# Proteins in vegetatively growing Saccharomycopsis capsularis yeast cells

Saccharomycopsis capsularis strain CBS7262 was grown vegetatively on rich YPD agar for three days at 25 °C. The cells were lysed whole, digested with LysC and trypsin, and analysed by LC-MS/MS. This yeast belongs to a lineage that reads the CUG codon as serine rather than leucine, using a tRNA-Ser with a CAG anticodon.

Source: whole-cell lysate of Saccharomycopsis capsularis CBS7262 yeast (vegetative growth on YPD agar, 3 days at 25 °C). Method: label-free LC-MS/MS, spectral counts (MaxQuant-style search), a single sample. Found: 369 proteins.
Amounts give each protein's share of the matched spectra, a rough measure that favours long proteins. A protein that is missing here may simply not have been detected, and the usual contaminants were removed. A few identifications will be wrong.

symbol	description	share (ppm)
DASC09_009800	Elongation factor 1-alpha	87000
DASC09_031200	Phosphoglycerate kinase	35000
RPS0	Small ribosomal subunit protein uS2	35000
DASC09_041120	ATP synthase subunit beta	16000
DASC09_001690	Glyceraldehyde-3-phosphate dehydrogenase	15000
act1	Actin	12000
DASC09_040460	Elongation factor 2	11000
DASC09_002270	Translation elongation factor EF-3	9400
A9QGY8	Translation elongation factor 1-alpha	9000
DASC09_020680	phosphopyruvate hydratase	8800
DASC09_025600	Ubiquitin-ribosomal 40S subunit protein S31 fusion protein	8500
DASC09_000490	ATP synthase subunit alpha	8500
DASC09_012550	Hsp70 family chaperone	8300
DASC09_040250	Hsp70 family ATPase	8100
DASC09_027150	phosphoglycerate mutase (2,3-diphosphoglycerate-dependent)	7900
DASC09_048750	Plasma membrane ATPase	7700
DASC09_063320	14-3-3 family protein	7300
DASC09_015520	Triosephosphate isomerase	7000
DASC09_004760	Small ribosomal subunit protein uS5	7000
DASC09_035280	Small ribosomal subunit protein RACK1	6400
DASC09_023710	L2	6200
DASC09_011690	Acetyl-CoA carboxylase	6200
DASC09_038760	Chaperone ATPase	5800
DASC09_042380	Small ribosomal subunit protein uS3	5800
DASC09_027220	Fatty acid synthase subunit alpha	5800
DASC09_061210	60S acidic ribosomal protein P0	5600
DASC09_042810	Ribosomal protein	5600
DASC09_055750	Ribosomal 40S subunit protein S10A	5300
DASC09_046100	Glucose-6-phosphate isomerase	5300
DASC09_009120	Hsp90 family chaperone	5300
DASC09_063810	Ribosomal 60S subunit protein L2B	5300
DASC09_060480	2-oxoglutarate dehydrogenase, mitochondrial	5300
DASC09_051780	AAA family ATPase	5300
DASC09_048470	Citrate synthase	5100
DASC09_063460	Succinate dehydrogenase [ubiquinone] flavoprotein subunit, mitochondrial	5100
DASC09_045030	Lysine--tRNA ligase	5100
DASC09_000610	RNA helicase	5100
DASC09_045360	RP21	5100
DASC09_022960	ADP/ATP translocase	4900
DASC09_014250	Ribosomal 40S subunit protein S5	4900
DASC09_051060	Pyruvate carboxylase	4700
DASC09_058670	Histone H2B	4700
DASC09_016530	40S ribosomal protein S12	4500
DASC09_030410	Aconitate hydratase, mitochondrial	4500
DASC09_062620	Fatty acid synthase subunit beta	4300
DASC09_031580	alcohol dehydrogenase	4300
DASC09_014810	Pyruvate dehydrogenase E1 component subunit alpha	4300
DASC09_045240	serine--tRNA ligase	4300
DASC09_063420	Inorganic pyrophosphatase	4300
DASC09_000290	Pyruvate kinase	4300
DASC09_033100	Ribosomal 40S subunit protein S17B	4300
DASC09_011680	Acetyl-CoA hydrolase	4100
DASC09_023730	60S ribosomal protein L8	4100
DASC09_046640	40S ribosomal protein S24	3800
DASC09_037920	6-phosphogluconate dehydrogenase, decarboxylating	3800
DASC09_003310	Catalase	3800
ADK1	Adenylate kinase	3600
DASC09_043300	Serine hydroxymethyltransferase	3600
DASC09_050750	L15	3600
DASC09_021130	40S ribosomal protein S4	3400
DASC09_020880	Nucleolar protein 56	3400
RPS1	Small ribosomal subunit protein eS1	3400
DASC09_016830	non-chaperonin molecular chaperone ATPase	3400
DASC09_046730	5-methyltetrahydropteroyltriglutamate--homocysteine S-methyltransferase	3400
Q9HGV8	Tubulin beta chain	3200
DASC09_051040	RNA helicase	3200
DASC09_047050	Malate dehydrogenase	3000
DASC09_045880	Fructose-bisphosphate aldolase	3000
DASC09_021080	Ribosomal 40S subunit protein S18A	3000
DASC09_000470	homocitrate synthase	3000
DASC09_003340	Isocitrate lyase	3000
DASC09_013650	Lipid-binding protein	3000
DASC09_016000	Succinate--CoA ligase	3000
DASC09_000330	Ribosomal 60S subunit protein L7A	3000
DASC09_034210	Ribosomal protein L19	3000
DASC09_049320	Threonine--tRNA ligase, cytoplasmic	2800
DASC09_063260	asparagine synthase (glutamine-hydrolyzing)	2800
DASC09_007320	Adenosylhomocysteinase	2800
DASC09_008860	ATP-dependent RNA helicase DHH1	2800
DASC09_046330	Eukaryotic translation initiation factor 5A	2800
DASC09_012880	V-type proton ATPase catalytic subunit A	2600
DASC09_037790	ATP-dependent 6-phosphofructokinase	2600
DASC09_032800	Vacuolar proton pump subunit B	2600
DASC09_009100	Isocitrate dehydrogenase	2600
DASC09_035270	glycine--tRNA ligase	2600
DASC09_039940	sterol 14alpha-demethylase	2600
DASC09_015950	Dihydrolipoyl dehydrogenase	2600
DASC09_010830	Mlc1 protein	2600
DASC09_003850	Serine/threonine-protein phosphatase	2600
DASC09_006810	CCT-beta	2300
DASC09_023450	Proteasome core particle subunit beta 6	2300
DASC09_037070	GTP-binding protein RHO1	2300
DASC09_002700	Phospho-2-dehydro-3-deoxyheptonate aldolase	2300
DASC09_036560	proline--tRNA ligase	2300
DASC09_033180	Malate synthase	2300
DASC09_018710	Ribosomal 60S subunit protein L10	2300
DASC09_035480	40S ribosomal protein S8	2300
DASC09_024030	Acetyl-coenzyme A synthetase	2300
DASC09_018130	Carbamoyl phosphate synthase arginine-specific large chain	2300
DASC09_052170	Succinate--CoA ligase	2300
DASC09_060970	UTP--glucose-1-phosphate uridylyltransferase	2300
DASC09_032560	Ribosomal 40S subunit protein S23A	2100
DASC09_026100	Fructose-1,6-bisphosphatase	2100
DASC09_033450	40S ribosomal protein S25	2100
DASC09_049120	Aminopeptidase	2100
DASC09_018760	Ribosomal protein L15	2100
DASC09_051350	Acetyl-CoA hydrolase	2100
DASC09_048840	L8	2100
DASC09_011280	CCT-theta	2100
DASC09_030390	Rab family GTPase	2100
DASC09_033390	Isoleucine--tRNA ligase, cytoplasmic	2100
DASC09_018750	Bifunctional phosphoribosylaminoimidazolecarboxamide formyltransferase/IMP cyclohydrolase	2100
DASC09_029500	GMP synthase [glutamine-hydrolyzing]	2100
DASC09_013730	Vacuolar protein sorting-associated protein 1	2100
DASC09_028270	Actin-related protein 3	2100
DASC09_026570	Ribosomal 60S subunit protein L16A	1900
DASC09_019330	Ornithine aminotransferase	1900
DASC09_018380	Ribosomal 40S subunit protein S22A	1900
DASC09_058470	dihydrolipoyllysine-residue succinyltransferase	1900
DASC09_060710	ATP-dependent 6-phosphofructokinase	1900
DASC09_052740	26S proteasome regulatory subunit 6A	1900
DASC09_002680	Polyadenylate-binding protein	1900
DASC09_042780	Small COPII coat GTPase SAR1	1900
DASC09_014330	RP41	1900
DASC09_024410	NADH-ubiquinone oxidoreductase 78 kDa subunit, mitochondrial	1900
DASC09_025290	Phosphoenolpyruvate carboxykinase (ATP)	1900
I7AW10	DNA-directed RNA polymerase subunit	1900
DASC09_042690	Trehalose-6-phosphate synthase	1900
DASC09_044990	fumarate hydratase	1900
DASC09_001560	Histone H4	1900
DASC09_021490	Peptidyl-prolyl cis-trans isomerase	1900
DASC09_049470	Nucleolar protein 58	1900
DASC09_040810	ATP-dependent RNA helicase eIF4A	1700
DASC09_037600	40S ribosomal protein S6	1700
DASC09_040620	Rab GDP dissociation inhibitor	1700
DASC09_014040	1,3-beta-glucan synthase	1700
DASC09_040160	Hsp70 family ATPase	1700
DASC09_003420	Ribosomal 40S subunit protein S28B	1700
DASC09_009320	Ribosomal 60S subunit protein L31A	1700
BNA1	3-hydroxyanthranilate 3,4-dioxygenase	1700
DASC09_044940	Endoplasmic reticulum chaperone BIP	1700
DASC09_010410	Valine--tRNA ligase, mitochondrial	1700
DASC09_011580	Adenylosuccinate lyase	1700
DASC09_008580	High-mobility group nucleosome-binding protein	1700
DASC09_007020	60S ribosomal protein L13	1700
DASC09_044980	Elongation factor Tu	1700
DASC09_018230	arginine--tRNA ligase	1700
DASC09_010790	Ribosomal 60S subunit protein L11B	1700
DASC09_036160	Fimbrin	1700
DASC09_058140	Isocitrate dehydrogenase	1700
DASC09_049440	60S ribosomal protein L20	1700
DASC09_046740	Chromatin-silencing transcriptional regulator	1500
DASC09_056250	Heat shock protein 70	1500
DASC09_008540	Mir1 protein	1500
DASC09_018370	Ribosomal 40S subunit protein S14A	1500
DASC09_044290	NADH dehydrogenase [ubiquinone] flavoprotein 1, mitochondrial	1500
DASC09_052760	Aldehyde dehydrogenase (NAD(P)(+))	1500
DASC09_010120	T-complex protein 1 subunit zeta	1500
DASC09_060540	Acyl-CoA desaturase	1500
DASC09_051860	T-complex protein 1 subunit gamma	1500
DASC09_001900	S-adenosylmethionine synthase	1500
DASC09_022000	Multifunctional methyltransferase subunit trm112	1500
DASC09_054680	Cytochrome c oxidase polypeptide II	1500
DASC09_009890	Rab family GTPase	1500
DASC09_048120	dihydroxy-acid dehydratase	1500
DASC09_044400	Large ribosomal subunit protein uL3	1500
DASC09_033290	Methylsterol monooxygenase	1500
DASC09_051670	CTP synthase	1500
DASC09_026890	NADH:ubiquinone oxidoreductase 30kDa subunit domain-containing protein	1500
DASC09_036440	Aldehyde dehydrogenase 5, mitochondrial	1500
DASC09_026960	26S proteasome regulatory subunit 4 homolog	1500
DASC09_014160	Ubiquinol--cytochrome-c reductase subunit	1300
DASC09_018970	Cytochrome c oxidase subunit 6, mitochondrial	1300
DASC09_045980	Adenylosuccinate synthetase	1300
DASC09_049370	13 kDa ribonucleoprotein-associated protein	1300
DASC09_020820	Cystathionine beta-synthase	1300
DASC09_044650	S1-like domain-containing protein	1300
DASC09_049880	26S proteasome regulatory subunit RPN2	1300
DASC09_032250	Histone H2A	1300
DASC09_013110	Tryptophan--tRNA ligase, cytoplasmic	1300
DASC09_016170	Cytochrome c isoform 1	1300
DASC09_003940	Metallodipeptidase	1300
DASC09_032740	Glutamate dehydrogenase	1300
DASC09_012370	S-(hydroxymethyl)glutathione dehydrogenase	1300
DASC09_057600	Actin	1300
DASC09_011300	Ribosomal 60S subunit protein L32	1300
DASC09_016710	40S ribosomal protein S21	1300
DASC09_053080	Nascent polypeptide-associated complex subunit alpha	1300
OLA1	Obg-like ATPase 1	1300
DASC09_005790	COPII subunit	1300
DASC09_011770	quinol--cytochrome-c reductase	1300
DASC09_019470	Carboxypeptidase	1300
DASC09_027870	sphingolipid C(9)-methyltransferase	1300
DASC09_063360	Mannose-1-phosphate guanyltransferase	1300
DASC09_046410	Protein ARG5,6, mitochondrial	1300
DASC09_022600	26S proteasome regulatory subunit 6B homolog	1300
DASC09_007030	Ribosomal 40S subunit protein S16B	1300
DASC09_011550	proteasome endopeptidase complex	1300
DASC09_007570	ADP-ribosylation factor	1300
DASC09_014000	Proteasome core particle subunit alpha 5	1300
DASC09_006180	Phospho-2-dehydro-3-deoxyheptonate aldolase	1300
DASC09_003150	3-isopropylmalate dehydratase	1300
DASC09_001290	GTP-binding nuclear protein	1300
DASC09_033060	RuvB-like helicase	1300
DASC09_013090	Chaperone ATPase	1300
DASC09_028670	Clathrin heavy chain	1300
DASC09_015990	rRNA 2'-O-methyltransferase fibrillarin	1300
DASC09_018660	Eukaryotic translation initiation factor 2A	1300
DASC09_017610	2-oxoglutarate reductase	1300
DASC09_053780	40S ribosomal protein S26	1100
DASC09_063410	glutamate--tRNA ligase	1100
DASC09_047580	Pentafunctional AROM polypeptide	1100
DASC09_021200	DNA-directed RNA polymerase subunit beta	1100
DASC09_049870	Glycerol-3-phosphate dehydrogenase	1100
DASC09_044010	glutamine--tRNA ligase	1100
DASC09_025790	Translation initiation factor eIF2 subunit alpha	1100
DASC09_058000	Rab family GTPase	1100
DASC09_063930	Ribonucleoside-diphosphate reductase	1100
DASC09_042660	Uncharacterized protein	1100
DASC09_021430	Eukaryotic translation initiation factor 3 subunit L	1100
DASC09_027480	coproporphyrinogen oxidase	1100
DASC09_032200	L17A	1100
DASC09_039650	Ribosomal 60S subunit protein L5	1100
DASC09_038540	Glutamine synthetase	1100
DASC09_039750	Tyrosine--tRNA ligase	1100
DASC09_064200	Monothiol glutaredoxin	1100
ALA1	Alanine--tRNA ligase	1100
DASC09_019040	Cytochrome b5 heme-binding domain-containing protein	1100
DASC09_019920	Superoxide dismutase	1100
DASC09_023840	Ribosomal 60S subunit protein L27A	1100
DASC09_031640	Nucleoside diphosphate kinase	1100
DASC09_048940	uS12 prolyl 3,4-dihydroxylase	1100
DASC09_043090	Adenyl-nucleotide exchange factor	1100
DASC09_055680	homoisocitrate dehydrogenase	1100
DASC09_017630	Cyclin-dependent kinases regulatory subunit	1100
DASC09_039890	Proteasome core particle subunit alpha 6	1100
DASC09_019600	Inosine-5'-monophosphate dehydrogenase	1100
DASC09_009370	Phosphomannomutase	1100
DASC09_041490	Proteasome core particle subunit alpha 3	1100
DASC09_014710	Methenyltetrahydrofolate cyclohydrolase	1100
DASC09_047060	T-complex protein 1 subunit epsilon	1100
DASC09_051690	Phosphatidylinositol/phosphatidylcholine transfer protein	1100
DASC09_062210	Ribonucleotide-diphosphate reductase subunit	1100
DASC09_038700	Guanine nucleotide exchange factor	1100
DASC09_049550	Ssz1 protein	1100
DASC09_018550	Ras-related protein SEC4	1100
DASC09_014100	Arp2/3 complex 34 kDa subunit	1100
DASC09_028920	Acetolactate synthase	850
DASC09_022300	Bifunctional hydroxyacyl-CoA dehydrogenase/enoyl-CoA hydratase	850
DASC09_034220	Glycolipid transfer protein domain-containing protein	850
DASC09_046220	Alpha-1,2-mannosyltransferase	850
DASC09_011110	NADPH dehydrogenase	850
DASC09_012070	Phosphotransferase	850
DASC09_049150	Succinate dehydrogenase [ubiquinone] iron-sulfur subunit, mitochondrial	850
DASC09_063660	Chitin biosynthesis protein CHS5	850
DASC09_056540	Ribosomal 60S subunit protein L42B	850
DASC09_057160	RP28	850
DASC09_050740	phosphoglucomutase (alpha-D-glucose-1,6-bisphosphate-dependent)	850
DASC09_022180	Small ribosomal subunit protein uS10	850
DASC09_023230	Transaldolase	850
DASC09_027300	Csr1 protein	850
DASC09_052900	Acyl carrier protein	850
DASC09_045680	Protein transporter	850
DASC09_001160	Histone H2A	850
DASC09_009520	ATP synthase subunit gamma	850
DASC09_013600	Multiprotein-bridging factor 1	850
DASC09_017110	Eukaryotic translation initiation factor 2 subunit gamma	850
DASC09_019000	Ketol-acid reductoisomerase, mitochondrial	850
DASC09_001260	Carbamoyl phosphate synthase arginine-specific small chain	850
DASC09_019350	T-complex protein 1 subunit eta	850
DASC09_059410	Serine/threonine-protein phosphatase	850
DASC09_011730	Dck1 protein	850
DASC09_004410	2-isopropylmalate synthase	850
DASC09_013710	Phosphoribosylaminoimidazole carboxylase	850
DASC09_019800	Proteasome core particle subunit alpha 4	850
DASC09_021700	Septin	850
DASC09_026340	40S ribosomal protein S7	850
DASC09_037940	ADP-ribosylation factor GTPase-activating protein	850
DASC09_046440	Proteasome regulatory particle lid subunit	850
DASC09_049890	Histidine--tRNA ligase, mitochondrial	850
DASC09_061790	Histidine biosynthesis trifunctional protein	850
DASC09_054460	Calmodulin	850
DASC09_031610	aspartate--tRNA ligase	850
DASC09_027020	Cytochrome b5 heme-binding domain-containing protein	850
DASC09_022390	Eukaryotic translation initiation factor 5B	850
DASC09_019060	Proteasome core particle subunit alpha 2	850
DASC09_018650	Phenylalanine--tRNA ligase beta subunit	850
DASC09_030610	Pyrimidine-specific carbamoyl phosphate synthase-aspartate carbamoyl transferase	850
DASC09_012760	T-complex protein 1 subunit delta	850
PIM1	Lon protease homolog, mitochondrial	850
DASC09_027530	Myosin 2	850
DASC09_033030	Translation initiation factor eIF4E	850
DASC09_027230	Dolichyl-phosphate-mannose--protein mannosyltransferase	850
DASC09_002280	60S ribosomal protein L6	640
DASC09_062880	Myosin 5	640
DASC09_006410	Mdm1 protein	640
DASC09_000680	Porin	640
DASC09_059120	Coatomer subunit gamma	640
LIA1	Deoxyhypusine hydroxylase	640
DASC09_058050	L-lactate dehydrogenase (cytochrome)	640
DASC09_055310	Homoaconitase, mitochondrial	640
DASC09_050550	thioredoxin-dependent peroxiredoxin	640
DASC09_047680	Nsr1 protein	640
DASC09_045290	Mitochondrial import inner membrane translocase subunit	640
DASC09_044380	Dap1 protein	640
DASC09_041170	Trifunctional aldehyde reductase/xylose reductase/glucose 1-dehydrogenase (NADP(+))	640
DASC09_038020	Elongation factor 1 alpha-like protein	640
DASC09_039050	Rho family guanine nucleotide exchange factor	640
DASC09_028280	Uricase	640
DASC09_029910	Snd3 protein	640
DASC09_025650	Endoplasmic reticulum-Golgi intermediate compartment protein	640
DASC09_022880	Leucine aminopeptidase 2	640
DASC09_018240	Ribosomal 40S subunit protein S13	640
DASC09_018820	Transketolase	640
DASC09_015550	Zinc finger-containing protein	640
DASC09_011340	S16a	640
DASC09_007860	Serine hydroxymethyltransferase	640
DASC09_060510	Ggc1 protein	640
DASC09_023570	Superoxide dismutase	640
DASC09_056910	Vacuolar transporter chaperone	640
DASC09_044850	Proteasome regulatory particle base subunit	640
DASC09_003270	Ion-transporting P-type ATPase	640
DASC09_015400	26S proteasome regulatory subunit RPN1	640
DASC09_029560	Glucose-6-phosphate 1-dehydrogenase	640
DASC09_033790	D-arabinitol 2-dehydrogenase [ribulose-forming]	640
DASC09_038590	ATP-dependent RNA helicase	640
DASC09_042930	New1 protein	640
DASC09_051710	Septin	640
DASC09_006760	Coatomer subunit alpha	640
DASC09_001610	Dynamin-related GTPase	640
DASC09_032430	26S proteasome regulatory subunit 8 homolog	640
DASC09_043100	Translation termination factor eRF1	640
DASC09_054930	C-22 sterol desaturase ERG5	640
DASC09_001550	Histone H3	640
DASC09_048980	Gvp36 protein	640
DASC09_050310	Cub1 protein	640
DASC09_041510	Prohibitin	640
DASC09_028880	Endonuclease LCL3	640
DASC09_035680	Chromatin modification protein	640
DASC09_033370	Actin-related protein 2	640
DASC09_029790	Translation initiation factor eIF5	640
DASC09_011560	Eukaryotic translation initiation factor 3 subunit D	640
DASC09_002590	Alpha-1,6-mannosyltransferase	640
DASC09_000240	Protein phosphatase 2A structural subunit	640
DASC09_001790	Chorismate synthase	640
DASC09_003410	ATP phosphoribosyltransferase	640
DASC09_005740	methionine--tRNA ligase	640
DASC09_049140	Band 7 domain-containing protein	640
DASC09_048670	H/ACA ribonucleoprotein complex subunit CBF5	640
DASC09_048800	Aha1 protein	640
DASC09_047170	Glycogen [starch] synthase	640
DASC09_046180	Malic enzyme	640
DASC09_041820	Uncharacterized protein	640
DASC09_038970	Hypoxanthine phosphoribosyltransferase	640
DASC09_036170	E1 ubiquitin-activating enzyme	640
DASC09_036970	V-type proton ATPase subunit D	640
DASC09_031080	Endonuclease	640
DASC09_029160	Pub1 protein	640
DASC09_023780	Cell division control protein 10	640
DASC09_022800	Hsp90 cochaperone	640
DASC09_027070	Saccharopine dehydrogenase	640
DASC09_021570	Ribosomal eL28/Mak16 domain-containing protein	640
DASC09_020860	Proteasome regulatory particle lid subunit	640
DASC09_014310	DNA-directed RNA polymerase subunit	640
DASC09_012650	H/ACA ribonucleoprotein complex subunit	640
DASC09_009110	Aspartate aminotransferase	640
DASC09_007790	Glutathione S-transferase	640
DASC09_005420	Hsp10 protein	640
LSM4	LSM complex subunit LSM4	640

Translation elongation factors, glycolytic enzymes such as phosphoglycerate kinase and glyceraldehyde-3-phosphate dehydrogenase, ATP synthase subunits and many ribosomal proteins lead the list, as expected for actively growing yeast. Most protein identifiers and names follow the gene annotation of S. crataegensis, so the names reflect homology.